**E2f8 – Transcription factor E2F8 in Mus musculus**

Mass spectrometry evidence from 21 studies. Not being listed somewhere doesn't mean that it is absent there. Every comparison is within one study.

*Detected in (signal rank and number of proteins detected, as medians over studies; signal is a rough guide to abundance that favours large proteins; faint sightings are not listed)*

- blood progenitor cells | rank 2700 of 8300 (1 study)
- cytotoxic T cells | rank 3400 of 6600 (1 study)
- MutuDC cells | rank 3600 of 6400 (1 study)
- bone marrow inflammatory monocytes | rank 4100 of 6700 (1 study)

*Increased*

- B cells purified from lymph nodes of adult C57BL/6 mice | anti-IgM + anti-CD40 (40 h) vs naive | quantified only in IgM + CD40 (n=3)
- B cells purified from lymph nodes of adult C57BL/6 mice | anti-IgM + IL-4 (40 h) vs naive | quantified only in IgM + IL-4 (n=3)
- primary CD4+ T cells from mice transduced with a Foxk1 vector vs primary CD4+ T cells from mice transduced with an empty vector | FOXK1 overexpression vs empty vector, non-stimulated | 1.5× (n=4)
- primary CD4+ T cells from mice transduced with a Foxk1 vector vs primary CD4+ T cells from mice transduced with an empty vector | FOXK1 overexpression vs empty vector, both activated with CD3/CD28 for 24 h | 1.8× (n=4)
- primary CD4+ T cells from mice transduced with a Foxk1 vector vs primary CD4+ T cells from mice transduced with an empty vector | FOXK1 overexpression vs empty vector, both activated with CD3/CD28 for 48 h | 2× (n=4)
- activated OT-1 CD8 T cells expanded in culture from mouse lymph nodes, fixed and sorted by cell cycle phase | S phase vs late G1 phase | 1.6× (n=3)
- CD8+ T cells from wild-type mice | CD3/CD28 stimulation for 48 h vs not stimulated, Foxk1 knockout | quantified only in KO 48 h (n=4)
- sorted male germ cells from mouse testis | early diplotene vs late pachytene spermatocytes | 2.2× (n=3)

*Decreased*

- primary B cells from mouse lymph nodes, activated in culture | rapamycin vs no rapamycin, both with anti-IgM + anti-CD40 + IL-4 | quantified only in IgM+CD40+IL-4 (n=3)
- splenic CD23+ B cells from mice, purified and stimulated in vitro | TLR9 ligand added vs none, in wild-type B cells stimulated with anti-IgM and anti-CD40 | 1.6× (n=4)
- splenic CD23+ B cells from mice, purified and stimulated in vitro | TLR9 ligand added vs none, in Rock1 knockout B cells stimulated with anti-IgM and anti-CD40 | 1.7× (n=4)
- primary CD4+ T cells from mice transduced with an empty vector | CD3/CD28 activation for 24 h vs non-stimulated, empty vector | 1.7× (n=4)
- primary CD4+ T cells from mice transduced with an empty vector | CD3/CD28 activation for 48 h vs non-stimulated, empty vector | 2.2× (n=4)
- Lin-negative leukemia stem cells sorted from spleens of leukemic mice | Slc6a6 (TauT) knockout vs wild type | 1.5× (n=5)
- cultured primary mouse mast cells | IgE and IL-4 vs untreated | quantified only in untreated (n=4)
- cultured primary mouse mast cells | IgE and IL-33 vs untreated | 2.4× (n=4)
- cultured primary mouse mast cells | IL-4 and IL-33 vs untreated | 4.6× (n=4)
- cultured primary mouse mast cells | IgE, IL-4 and IL-33 vs untreated | quantified only in untreated (n=4)
- MutuDC dendritic cell line from mouse | CpG vs mock | 11× (n=3)
- MutuDC dendritic cell line from mouse | bafilomycin A1 vs mock | 4.4× (n=3)
- in vitro-expanded IL-17-producing γδ T cells from mouse lymph nodes | IL-1β and IL-23 (psoriatic) vs IL-7 alone (homeostatic) | 2.4× (n=12)

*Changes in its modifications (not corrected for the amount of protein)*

- S102 phosphorylation (Q58FA4): mouse NMuMG mammary epithelial cells stably expressing the indicated construct | Fgfr2 lacking exon 18 fused to Bicc1 vs full-length Fgfr2 fused to Bicc1 | 1.6× higher (n=3)
- S20 phosphorylation (Q58FA4): mouse Ba/F3 pro-B cells expressing JAK2 | JAK2 V617F vs wild-type JAK2, both untreated | 1.6× lower (n=4)
- S20 phosphorylation (Q58FA4): mouse NMuMG mammary epithelial cells stably expressing the indicated construct | Fgfr2 lacking exon 18 vs full-length Fgfr2 | 1.8× higher (n=4)
- S20 phosphorylation (Q58FA4): mouse NMuMG mammary epithelial cells stably expressing the indicated construct | Fgfr2 lacking exon 18 fused to Bicc1 vs full-length Fgfr2 fused to Bicc1 | 1.6× higher (n=3)
- S412 phosphorylation (Q58FA4): mouse Ba/F3 pro-B cells expressing JAK2 | EPO vs untreated, wild-type JAK2 | 1.9× lower (n=4)
- S412 phosphorylation (Q58FA4): mouse embryonic stem cells (E14TG2a) differentiated towards epiblast-like cells | 72 h of epiblast-like cell induction vs untreated | 3.8× higher (n=4)
- S412 phosphorylation (Q58FA4): Erk1-knockout, Erk2-null mouse embryonic stem cells expressing analogue-sensitive Erk2 Q103A and inducible cRAF-ErT2 | 4OHT induction of cRAF-ErT2 (2 h) vs non-induced, both with DMSO | 1.9× lower (n=3)
- S412 phosphorylation (Q58FA4): Erk1-knockout, Erk2-null mouse embryonic stem cells expressing analogue-sensitive Erk2 Q103A and inducible cRAF-ErT2 | 1-NM-PP1 vs DMSO pretreatment, both with 4OHT induction | 1.8× higher (n=3)
- S416 phosphorylation (Q58FA4): mouse Ba/F3 pro-B cells expressing JAK2 | EPO vs untreated, wild-type JAK2 | 1.7× lower (n=4)
- S416 phosphorylation (Q58FA4): ULK1/ULK2 double knockout mouse embryonic fibroblasts | HBSS starvation (1 h) vs fed DMEM, in ULK1-re-expressing cells | 2.6× lower (n=5)
- S416 phosphorylation (Q58FA4): mouse NIH3T3 cell clones stably expressing human Erk1 | BVD-523 vs no inhibitor, Erk1 R84S, day 3 | 2.2× lower (n=3)
- S429 phosphorylation (Q58FA4): mouse Ba/F3 cells expressing FLT3-ITD with the insertion in the juxtamembrane domain | quizartinib (24 h) vs untreated | 2.5× lower (n=4)
- S429 phosphorylation (Q58FA4): ULK1/ULK2 double knockout mouse embryonic fibroblasts | HBSS starvation (1 h) vs fed DMEM, in ULK1-re-expressing cells | 1.7× lower (n=5)
- S429 phosphorylation (Q58FA4): mouse embryonic stem cells (E14TG2a) differentiated towards epiblast-like cells | 72 h of epiblast-like cell induction vs untreated | 2.2× higher (n=4)
- S71 phosphorylation (Q58FA4): ULK1/ULK2 double knockout mouse embryonic fibroblasts | HBSS starvation (1 h) vs fed DMEM, in ULK1-re-expressing cells | 2.6× lower (n=5)
- S71 phosphorylation (Q58FA4): mouse embryonic stem cells grown in SILAC medium | etoposide (0.5 µM, 4 h) vs untreated | 1.8× lower (n=2)
- S71 phosphorylation (Q58FA4): mouse NIH3T3 cell clones stably expressing human Erk1 | day 3 vs day 1 after plating, Erk1 R84H | 2.5× lower (n=3)
- S71 phosphorylation (Q58FA4): mouse NIH3T3 cell clones stably expressing human Erk1 | BVD-523 vs no inhibitor, Erk1 R84S, day 3 | 1.8× lower (n=3)
- T58 phosphorylation (Q58FA4): mouse embryonic stem cells grown in SILAC medium | cisplatin (5 µM, 4 h) vs untreated | 1.6× lower (n=6)
- T58 phosphorylation (Q58FA4): Erk1-knockout, Erk2-null mouse embryonic stem cells expressing analogue-sensitive Erk2 Q103A and inducible cRAF-ErT2 | 4OHT induction of cRAF-ErT2 (2 h) vs non-induced, both with DMSO | 1.6× higher (n=3)